# Protein content of whole wild-type zebrafish (Danio rerio) embryos (1 to 307 of 1536)

Whole wild-type zebrafish embryos, a few days after fertilization, were lysed in a strong urea and detergent buffer. Their proteins were measured by label-free data-independent mass spectrometry. These embryos served as controls in a study of truncating mutations in ttn.2, one of the two zebrafish genes encoding the giant sarcomeric protein titin. At this stage the embryo still carries its yolk, and its trunk is largely skeletal muscle.

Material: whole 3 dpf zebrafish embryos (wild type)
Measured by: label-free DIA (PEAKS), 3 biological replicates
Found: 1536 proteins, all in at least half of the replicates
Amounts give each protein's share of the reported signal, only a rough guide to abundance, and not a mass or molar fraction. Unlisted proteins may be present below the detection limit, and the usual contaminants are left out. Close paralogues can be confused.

| Symbol | Protein | Share (%) | Detected in |
| --- | --- | --- | --- |
| hist1h2a6 | Histone H2A | 8.4 | 3/3 |
| zgc:92591 | Histone H2B | 5.6 | 3/3 |
| si:ch211-113a14.22 | Histone H2B | 4.1 | 3/3 |
| si:dkey-261m9.19 | Histone H2B | 4.1 | 3/3 |
| pvalb3 | Parvalbumin | 3.1 | 3/3 |
| si:dkeyp-38h2.3 | Histone H4 | 2.7 | 3/3 |
| si:ch73-368j24.3 | Histone H4 | 2.6 | 3/3 |
| zgc:154164 | Histone H4 | 2.4 | 3/3 |
| vtg2 | Vitellogenin 2 | 2.1 | 3/3 |
| h3f3b.1 | Histone H3 | 1.8 | 3/3 |
| si:ch1073-153i20.2 | Histone H3 | 1.8 | 3/3 |
| vtg1 | Vitellogenin 1 | 1.5 | 3/3 |
| zgc:56685 | Histone H2A | 1.5 | 3/3 |
| vtg7 | Vitellogenin 7 precursor | 1.5 | 3/3 |
| apoa2 | Apolipoprotein A-II | 0.99 | 3/3 |
| pvalb1 | Parvalbumin | 0.96 | 3/3 |
| vtg5 | Vitellogenin 5 precursor | 0.77 | 3/3 |
| mylz3 | Fast skeletal muscle myosin light polypeptide 3 | 0.75 | 3/3 |
| apoa1b | Apolipoprotein A-Ib | 0.73 | 3/3 |
| atp2a1 | Calcium-transporting ATPase | 0.6 | 3/3 |
| vtg4 | Vitellogenin 4 precursor | 0.57 | 3/3 |
| si:ch211-106n13.3 | Collagen alpha-1(XXI) chain | 0.56 | 3/3 |
| hbae1.1 | Embryonic alpha globin e1 | 0.55 | 3/3 |
| hbbe1.3 | Embryonic 1 beta-globin | 0.52 | 3/3 |
| pkp3a | Plakophilin-3a | 0.5 | 3/3 |
| myh7ba | Myosin, heavy chain 7B, cardiac muscle, beta a | 0.44 | 3/3 |
| ckmb | creatine kinase | 0.43 | 3/3 |
| krt1-19e | Si:dkeyp-113d7.4 protein | 0.42 | 3/3 |
| myh7bb | Myosin-7B | 0.41 | 3/3 |
| vtg6 | Vitellogenin 6 precursor | 0.39 | 3/3 |
| ckma | creatine kinase | 0.39 | 3/3 |
| crygm2d10 | Crystallin, gamma M2d10 | 0.38 | 3/3 |
| apoc1 | Apolipoprotein C-I | 0.36 | 3/3 |
| actb2 | Actin, cytoplasmic 2 isoform X1 | 0.33 | 3/3 |
| atp5f1b | ATP synthase subunit beta | 0.28 | 3/3 |
| vtg3 | Vitellogenin 3, phosvitinless | 0.27 | 3/3 |
| apobb.1 | Apolipoprotein Bb, tandem duplicate 1 | 0.27 | 3/3 |
| eef2l2 | Elongation factor 2 | 0.26 | 3/3 |
| col4a1 | Collagen alpha-1(IV) chain | 0.24 | 3/3 |
| tpi1b | Triosephosphate isomerase | 0.23 | 3/3 |
| zgc:158270 | Uncharacterized protein LOC791213 | 0.23 | 3/3 |
| hspa5 | Endoplasmic reticulum chaperone BIP | 0.22 | 3/3 |
| vtg8 | Vitellogenin isoform X1 | 0.22 | 3/3 |
| khdrbs1a | KH domain-containing, RNA-binding, signal transduction-associated protein 1 | 0.22 | 3/3 |
| col1a2 | Collagen alpha-2(I) chain isoform X1 | 0.21 | 3/3 |
| slc25a5 | ADP/ATP translocase | 0.21 | 3/3 |
| rpsa | Small ribosomal subunit protein uS2 | 0.21 | 3/3 |
| rps18 | Small ribosomal subunit protein uS13 | 0.21 | 3/3 |
| atp5fa1 | ATP synthase subunit alpha | 0.19 | 3/3 |
| fabp7a | Brain-type fatty acid-binding protein | 0.19 | 3/3 |
| krt5 | Krt5 protein | 0.18 | 3/3 |
| eno3 | Beta-enolase | 0.18 | 3/3 |
| apoc2 | Apolipoprotein C-II | 0.18 | 3/3 |
| eef2a.2 | Elongation factor 2a.2 | 0.18 | 3/3 |
| muc5d | Mucin-2 | 0.17 | 3/3 |
| zgc:163061 | Histone H1 | 0.17 | 3/3 |
| ppiaa | Peptidyl-prolyl cis-trans isomerase | 0.17 | 3/3 |
| krt18a.1 | Krt18 protein | 0.17 | 3/3 |
| si:dkey-28b4.8 | Calcium-transporting ATPase | 0.17 | 3/3 |
| eef2a.1 | Elongation factor 2 | 0.16 | 3/3 |
| smyhc1 | Slow myosin heavy chain 1 | 0.16 | 3/3 |
| si:dkey-251i10.1 | ADP/ATP translocase | 0.15 | 3/3 |
| uba52 | Ubiquitin-ribosomal protein eL40 fusion protein | 0.15 | 3/3 |
| ahcy | Adenosylhomocysteinase | 0.15 | 3/3 |
| hbae3 | Hbae3 protein | 0.14 | 3/3 |
| mybphb | Myosin-binding protein H | 0.14 | 3/3 |
| paics | Bifunctional phosphoribosylaminoimidazole carboxylase/phosphoribosylaminoimidazole succinocarboxamide synthetase isoform X2 | 0.14 | 3/3 |
| ldhbb | L-lactate dehydrogenase | 0.14 | 3/3 |
| rps6 | 40S ribosomal protein S6 | 0.14 | 3/3 |
| ckbb | creatine kinase | 0.14 | 3/3 |
| eef1g | Elongation factor 1-gamma | 0.14 | 3/3 |
| hspd1 | 60 kDa heat shock protein, mitochondrial | 0.13 | 3/3 |
| rps19 | Small ribosomal subunit protein eS19 | 0.13 | 3/3 |
| rps14 | Small ribosomal subunit protein uS11 | 0.13 | 3/3 |
| cfl1 | Cofilin-1 | 0.13 | 3/3 |
| rpl22 | Large ribosomal subunit protein eL22 | 0.13 | 3/3 |
| nme2b.2 | Nucleoside diphosphate kinase | 0.13 | 3/3 |
| prdx2 | Peroxiredoxin-2 | 0.13 | 3/3 |
| aldh9a1a.2 | Aldehyde dehydrogenase 9 family, member A1a, tandem duplicate 2 | 0.13 | 3/3 |
| aldh9a1a.1 | Aldh9a1a protein | 0.13 | 3/3 |
| gyg1a | glycogenin glucosyltransferase | 0.12 | 3/3 |
| afp4 | Antifreeze protein type IV | 0.12 | 3/3 |
| rpl15 | Ribosomal protein L15 | 0.12 | 3/3 |
| golga3 | Golgin subfamily A member 3 isoform X2 | 0.12 | 3/3 |
| rps4x | 40S ribosomal protein S4 | 0.12 | 3/3 |
| rpl18 | Ribosomal protein L18 | 0.12 | 3/3 |
| ppiab | Peptidyl-prolyl cis-trans isomerase | 0.12 | 3/3 |
| hsp90aa1.2 | Heat shock protein 90, alpha (cytosolic), class A member 1, Tandem duplicate 2 | 0.12 | 3/3 |
| rpl28 | Large ribosomal subunit protein eL28 | 0.12 | 3/3 |
| rpl31 | Large ribosomal subunit protein eL31 | 0.12 | 3/3 |
| mdh1aa | Malate dehydrogenase | 0.11 | 3/3 |
| hnrnpabb | Heterogeneous nuclear ribonucleoprotein A/B | 0.11 | 3/3 |
| rpl27 | 60S ribosomal protein L27 | 0.11 | 3/3 |
| rps5 | Small ribosomal subunit protein uS7 | 0.11 | 3/3 |
| myhz1.3 | Myosin heavy chain, fast skeletal muscle | 0.11 | 3/3 |
| rps9 | Small ribosomal subunit protein uS4 | 0.11 | 3/3 |
| hnrnpaba | Heterogeneous nuclear ribonucleoprotein A/B | 0.11 | 3/3 |
| sbno2a | Protein strawberry notch homolog 2 | 0.1 | 3/3 |
| acsl1a | Long-chain-fatty-acid--CoA ligase | 0.1 | 3/3 |
| rpl23a | Large ribosomal subunit protein uL23 | 0.1 | 3/3 |
| rpl6 | Large ribosomal subunit protein eL6 | 0.1 | 3/3 |
| rpl12 | Large ribosomal subunit protein uL11 | 0.1 | 3/3 |
| mdh2 | Malate dehydrogenase | 0.1 | 3/3 |
| calm3a | Calmodulin | 0.1 | 3/3 |
| rps13 | Small ribosomal subunit protein uS15 | 0.1 | 3/3 |
| gmpr2 | GMP reductase | 0.098 | 3/3 |
| rps2 | Small ribosomal subunit protein uS5 | 0.097 | 3/3 |
| postnb | Periostin | 0.096 | 3/3 |
| rpl9 | Large ribosomal subunit protein uL6 | 0.096 | 3/3 |
| uqcrc1 | Mitochondrial-processing peptidase subunit beta | 0.096 | 3/3 |
| rps10 | Ribosomal protein S10 | 0.094 | 3/3 |
| crybb1l2 | Crystallin, beta B1,-like 2 | 0.093 | 3/3 |
| ttn.1 | Titin | 0.093 | 3/3 |
| tfa | Serotransferrin | 0.092 | 3/3 |
| hsp90b1 | Endoplasmin | 0.091 | 3/3 |
| rps3 | DNA-(apurinic or apyrimidinic site) lyase | 0.091 | 3/3 |
| ba1l | Ba1 protein | 0.091 | 3/3 |
| atic | Bifunctional purine biosynthesis protein ATIC | 0.091 | 3/3 |
| tnni2a.4 | Fast muscle troponin I | 0.09 | 3/3 |
| idh2 | Isocitrate dehydrogenase | 0.09 | 3/3 |
| rps26l | 40S ribosomal protein S26 | 0.089 | 3/3 |
| LOC100536316 | cyclin-dependent kinase | 0.089 | 3/3 |
| rplp2b | Large ribosomal subunit protein P2 | 0.089 | 3/3 |
| hbbe3 | Hemoglobin beta embryonic-3 | 0.089 | 3/3 |
| ttn.2 | Titin | 0.088 | 3/3 |
| h1-0 | H1.0 linker histone | 0.088 | 2/3 |
| ran | GTP-binding nuclear protein Ran | 0.088 | 3/3 |
| srsf2b | Serine/arginine-rich splicing factor 2 | 0.088 | 3/3 |
| rplp0 | 60S acidic ribosomal protein P0 | 0.088 | 3/3 |
| myhz2 | Myosin, heavy polypeptide 2, fast muscle specific isoform X1 | 0.088 | 3/3 |
| rpl14 | Large ribosomal subunit protein eL14 | 0.088 | 3/3 |
| aco2 | Aconitate hydratase, mitochondrial | 0.083 | 3/3 |
| rpl7a | 60S ribosomal protein L7a | 0.083 | 3/3 |
| rps20 | Small ribosomal subunit protein uS10 | 0.081 | 3/3 |
| nme3 | Nucleoside diphosphate kinase | 0.081 | 3/3 |
| gmpr | GMP reductase | 0.081 | 3/3 |
| crybb1l1 | Beta-crystallin B1 | 0.081 | 3/3 |
| nme2b.1 | Nucleoside diphosphate kinase | 0.08 | 3/3 |
| psap | Prosaposin | 0.08 | 3/3 |
| pdia4 | Protein disulfide-isomerase A4 | 0.08 | 3/3 |
| rps11b | Small ribosomal subunit protein uS17 | 0.079 | 3/3 |
| rpl11 | Large ribosomal subunit protein uL5 | 0.079 | 3/3 |
| tnnc2.2 | Troponin C, skeletal muscle | 0.079 | 3/3 |
| macroh2a2 | Core histone macro-H2A | 0.079 | 3/3 |
| apoa4b.1 | Apolipoprotein A-IV | 0.079 | 3/3 |
| cct3 | T-complex protein 1 subunit gamma | 0.079 | 3/3 |
| eef1a1b | Elongation factor 1-alpha | 0.079 | 3/3 |
| pkmb | Pyruvate kinase | 0.077 | 3/3 |
| rpl26 | Ribosomal protein L26 | 0.077 | 3/3 |
| myl10 | Myosin regulatory light chain 10 | 0.077 | 3/3 |
| kpnb1 | Importin subunit beta-1 | 0.077 | 3/3 |
| tktb | transketolase | 0.077 | 3/3 |
| rps11 | Small ribosomal subunit protein uS17 | 0.076 | 3/3 |
| desma | Desmin | 0.076 | 3/3 |
| rpl17 | Large ribosomal subunit protein uL22 | 0.076 | 3/3 |
| cox4i1 | Cytochrome c oxidase subunit 4 | 0.075 | 3/3 |
| snd1 | Staphylococcal nuclease domain-containing protein | 0.075 | 3/3 |
| cct4 | T-complex protein 1 subunit delta | 0.075 | 3/3 |
| lmnb2 | Lamin-B2 | 0.075 | 3/3 |
| LOC568656 | Antifreeze protein type IV | 0.075 | 3/3 |
| pdia3 | Protein disulfide-isomerase | 0.074 | 3/3 |
| cct8 | T-complex protein 1 subunit theta | 0.073 | 3/3 |
| stmn1b | Stathmin | 0.073 | 3/3 |
| trap1 | Heat shock protein 75 kDa, mitochondrial | 0.072 | 3/3 |
| gstp1.2 | Glutathione S-transferase | 0.072 | 3/3 |
| sfpq | Splicing factor proline/glutamine rich (Polypyrimidine tract binding protein associated) | 0.072 | 3/3 |
| zgc:110425 | Histone H1 | 0.071 | 3/3 |
| cyt1 | Type I cytokeratin | 0.071 | 3/3 |
| mmp20b | Matrix metallopeptidase 20b (enamelysin) | 0.071 | 3/3 |
| apoea | Apolipoprotein Ea | 0.071 | 3/3 |
| cap1 | Adenylyl cyclase-associated protein | 0.07 | 3/3 |
| glud1b | glutamate dehydrogenase | 0.07 | 3/3 |
| ak1 | Adenylate kinase isoenzyme 1 | 0.07 | 3/3 |
| dlat | Acetyltransferase component of pyruvate dehydrogenase complex | 0.07 | 3/3 |
| thop1 | Thimet oligopeptidase | 0.07 | 3/3 |
| myom2b | Myomesin-2 | 0.07 | 3/3 |
| hspa9 | Stress-70 protein, mitochondrial | 0.069 | 3/3 |
| zgc:162239 | Uncharacterized protein LOC558037 | 0.069 | 3/3 |
| lmnb1 | Lamin B1 | 0.068 | 3/3 |
| pgk1 | Phosphoglycerate kinase | 0.068 | 3/3 |
| eef1b2 | Elongation factor 1-beta | 0.068 | 3/3 |
| anxa1c | Annexin | 0.068 | 3/3 |
| sdk2a | Protein sidekick-2 isoform X8 | 0.067 | 3/3 |
| pvalb9 | Parvalbumin | 0.067 | 3/3 |
| gstp1.1 | Glutathione S-transferase | 0.067 | 3/3 |
| ahnak | AHNAK nucleoprotein | 0.066 | 3/3 |
| rpl30 | Large ribosomal subunit protein eL30 | 0.066 | 3/3 |
| crybb1 | Beta-crystallin B1 | 0.065 | 3/3 |
| atp5pd | ATP synthase subunit d, mitochondrial | 0.065 | 3/3 |
| smyhc2 | Slow myosin heavy chain 2 | 0.064 | 3/3 |
| ncl | Nucleolin | 0.064 | 3/3 |
| hp1bp3 | Heterochromatin protein 1-binding protein 3 | 0.064 | 3/3 |
| rpl13a | Large ribosomal subunit protein uL13 | 0.063 | 3/3 |
| serpina1 | Alpha-1-antitrypsin precursor | 0.063 | 3/3 |
| rpl3 | Large ribosomal subunit protein uL3 | 0.063 | 3/3 |
| pa2g4a | Novel protein similar to human proliferation-associated 2G4 protein (PA2G4) | 0.063 | 3/3 |
| ngs | Notochord granular surface isoform X1 | 0.063 | 3/3 |
| LOC137487330 | Collagen alpha-1(XIX) chain isoform X1 | 0.063 | 3/3 |
| pdlim7 | PDZ and LIM domain protein 7 isoform 2 | 0.063 | 3/3 |
| hnrnpk | Heterogeneous nuclear ribonucleoprotein K | 0.063 | 3/3 |
| anxa1d | Annexin | 0.063 | 3/3 |
| LOC569025 | Alpha-2-macroglobulin-like protein 1 isoform X3 | 0.062 | 2/3 |
| pfkla | ATP-dependent 6-phosphofructokinase | 0.062 | 2/3 |
| zgc:136908 | Transitional endoplasmic reticulum ATPase | 0.062 | 3/3 |
| cryba1l1 | Crystallin, beta A1, like 1 | 0.062 | 3/3 |
| cct2 | T-complex protein 1 subunit beta | 0.062 | 3/3 |
| sptan1 | Spectrin alpha chain, non-erythrocytic 1 | 0.062 | 3/3 |
| and2 | Actinodin2 | 0.061 | 3/3 |
| LOC100537594 | Myosin heavy chain, fast skeletal muscle-like | 0.061 | 3/3 |
| hmgb2a | High mobility group protein B2 | 0.061 | 3/3 |
| myl13 | Atrial myosin light chain | 0.06 | 3/3 |
| myom2a | Uncharacterized protein isoform X2 | 0.059 | 3/3 |
| rap1gap2a | Rap1 GTPase-activating protein 2a isoform X4 | 0.059 | 3/3 |
| rps16 | Small ribosomal subunit protein uS9 | 0.059 | 3/3 |
| cryba2b | Beta-crystallin A2 | 0.059 | 3/3 |
| tubb4b | Tubulin beta chain | 0.058 | 3/3 |
| histh1l1 | Histone H1 | 0.058 | 3/3 |
| fabp4b | Adipocyte fatty acid-binding protein | 0.058 | 3/3 |
| nap1l4a | Nucleosome assembly protein 1-like 4a | 0.057 | 3/3 |
| cyt1l | Type I cytokeratin, enveloping layer,-like | 0.057 | 3/3 |
| rps12 | 40S ribosomal protein S12 | 0.057 | 3/3 |
| p4hb | Protein disulfide-isomerase | 0.057 | 3/3 |
| nup205 | Nuclear pore complex protein Nup205 isoform X1 | 0.057 | 3/3 |
| pfn1 | Profilin | 0.057 | 3/3 |
| atp5l | ATP synthase subunit g | 0.056 | 3/3 |
| igf2bp3 | Igf2bp3 protein | 0.056 | 3/3 |
| pgm1 | Phosphoglucomutase-1 | 0.056 | 3/3 |
| ndufb6 | NADH dehydrogenase [ubiquinone] 1 beta subcomplex subunit 6 | 0.056 | 3/3 |
| myhb | Myosin heavy chain, fast skeletal muscle | 0.056 | 3/3 |
| anp32a | Acidic leucine-rich nuclear phosphoprotein 32 family member | 0.055 | 3/3 |
| atp6v1g1 | V-type proton ATPase subunit G | 0.055 | 3/3 |
| col1a1b | Collagen, type I, alpha 1b isoform X1 | 0.055 | 3/3 |
| slc25a4 | ADP/ATP translocase | 0.055 | 3/3 |
| rtn3 | Reticulon | 0.055 | 3/3 |
| etfb | Electron transfer flavoprotein subunit beta | 0.055 | 3/3 |
| cirbpb | Cold inducible RNA binding protein b isoform 1 | 0.055 | 3/3 |
| vdac2 | Non-selective voltage-gated ion channel VDAC2 | 0.055 | 3/3 |
| fabp3 | Fatty acid-binding protein 3, muscle and heart | 0.054 | 3/3 |
| dnah9 | Dynein axonemal heavy chain 17 | 0.054 | 3/3 |
| rpl24 | Large ribosomal subunit protein eL24 | 0.054 | 3/3 |
| shmt1 | Serine hydroxymethyltransferase | 0.054 | 3/3 |
| icn2 | Protein S100 | 0.054 | 3/3 |
| aldh9a1b | Aldh9a1b protein | 0.053 | 3/3 |
| fahd2a | Fumarylacetoacetate hydrolase domain-containing protein 2A isoform X5 | 0.053 | 3/3 |
| got2b | Aspartate aminotransferase | 0.053 | 3/3 |
| uqcrfs1 | Cytochrome b-c1 complex subunit Rieske, mitochondrial | 0.053 | 3/3 |
| ywhabl | Tyrosine 3-monooxygenase/tryptophan 5-monooxygenase activation protein, beta polypeptide like isoform X1 | 0.053 | 3/3 |
| hmgb2b | High mobility group protein B2 | 0.052 | 3/3 |
| psma4 | Proteasome subunit alpha type | 0.052 | 3/3 |
| tufm | Elongation factor Tu | 0.052 | 3/3 |
| rpl4 | Ribosomal protein L4 | 0.052 | 3/3 |
| col9a3 | Collagen alpha-3(IX) chain precursor | 0.052 | 3/3 |
| srsf5a | Serine/arginine-rich splicing factor 5 | 0.052 | 3/3 |
| mat1a | S-adenosylmethionine synthase | 0.052 | 3/3 |
| ppl | Periplakin | 0.052 | 3/3 |
| myoz1b | Myozenin 1b | 0.052 | 3/3 |
| cryba4 | Beta-crystallin A4 | 0.051 | 3/3 |
| col2a1a | Collagen type II, alpha 1 | 0.051 | 3/3 |
| tcp1 | T-complex protein 1 subunit alpha | 0.051 | 3/3 |
| matn1 | Cartilage matrix protein | 0.051 | 3/3 |
| fkbp9 | peptidylprolyl isomerase | 0.051 | 3/3 |
| pvalb4 | Parvalbumin | 0.051 | 3/3 |
| rbm4.3 | RNA-binding motif protein 4.3 | 0.051 | 3/3 |
| rps8b | 40S ribosomal protein S8 | 0.05 | 3/3 |
| psmc6 | 26S proteasome regulatory subunit 10B | 0.05 | 3/3 |
| ywhag1 | 14-3-3 gamma 1 | 0.05 | 3/3 |
| srl | Sarcalumenin | 0.05 | 3/3 |
| cryba2a | Beta-crystallin A2 | 0.05 | 3/3 |
| tubb2b | Tubulin beta chain | 0.05 | 3/3 |
| dpysl3 | Dihydropyrimidinase-related protein 3 isoform X1 | 0.05 | 3/3 |
| actn3a | Actinin alpha 3a | 0.05 | 3/3 |
| hspa8 | Heat shock cognate 71 kDa protein | 0.05 | 3/3 |
| ndufs1 | NADH-ubiquinone oxidoreductase 75 kDa subunit, mitochondrial | 0.049 | 3/3 |
| rpl38 | Large ribosomal subunit protein eL38 | 0.049 | 3/3 |
| gapdhs | Glyceraldehyde-3-phosphate dehydrogenase 2 | 0.049 | 3/3 |
| rpl7 | Large ribosomal subunit protein uL30 | 0.049 | 3/3 |
| hspa8b | Heat shock cognate 71 kDa protein | 0.049 | 2/3 |
| fbl | rRNA 2'-O-methyltransferase fibrillarin | 0.049 | 3/3 |
| hspe1 | 10 kDa heat shock protein, mitochondrial | 0.049 | 3/3 |
| myg1 | Myg1 exonuclease | 0.048 | 3/3 |
| syncrip | Heterogeneous nuclear ribonucleoprotein Q isoform X2 | 0.048 | 3/3 |
| elavl4 | ELAV-like protein | 0.048 | 3/3 |
| pgam2 | Phosphoglycerate mutase | 0.048 | 3/3 |
| acadm | Medium-chain specific acyl-CoA dehydrogenase, mitochondrial | 0.048 | 3/3 |
| flna | Filamin-A isoform X1 | 0.048 | 3/3 |
| ssb | Lupus La protein | 0.048 | 3/3 |
| gnb1b | Gnb1l protein | 0.048 | 3/3 |
| dync1h1 | Cytoplasmic dynein 1 heavy chain 1 | 0.047 | 3/3 |
| naca | Nascent polypeptide-associated complex subunit alpha | 0.047 | 3/3 |
| ewsr1a | Ewsr1a protein | 0.047 | 3/3 |
| si:dkey-225n22.4 | Collagen alpha-1(XXI) chain | 0.047 | 3/3 |
| gnb3b | Gnb3 protein | 0.047 | 3/3 |
| plod1a | Procollagen-lysine,2-oxoglutarate 5-dioxygenase 1 | 0.046 | 3/3 |
| apoba | Apolipoprotein B-100 | 0.046 | 3/3 |
| sypa | Synaptophysin | 0.046 | 3/3 |
| crygmx | Crygmx protein | 0.046 | 3/3 |
| mvp | Major vault protein | 0.046 | 3/3 |
| rbm4.2 | RNA-binding motif protein 4.2 | 0.046 | 3/3 |
| anp32b | Acidic leucine-rich nuclear phosphoprotein 32 family member | 0.046 | 3/3 |
| spegb | non-specific serine/threonine protein kinase | 0.046 | 3/3 |
| sod1 | Superoxide dismutase | 0.046 | 3/3 |
| ddx46 | Probable ATP-dependent RNA helicase DDX46 | 0.045 | 3/3 |
| zgc:114188 | Small ribosomal subunit protein eS17 | 0.045 | 3/3 |
| stx1b | Syntaxin-1B | 0.045 | 3/3 |
| myh9a | Myosin-9 | 0.045 | 3/3 |
| fabp1b.1 | Fatty acid-binding protein, liver | 0.045 | 3/3 |
| khdrbs1b | KH domain-containing, RNA-binding, signal transduction-associated protein 1 | 0.045 | 3/3 |

Vitellogenins and apolipoproteins rank high, reflecting the yolk that still feeds the embryo. Fast skeletal muscle proteins such as parvalbumin, fast myosin light chain 3 and the sarcoplasmic reticulum calcium pump are prominent, in keeping with the muscular trunk. Histones lead the list because whole nuclei are solubilized, and embryonic globins mark circulating red cells.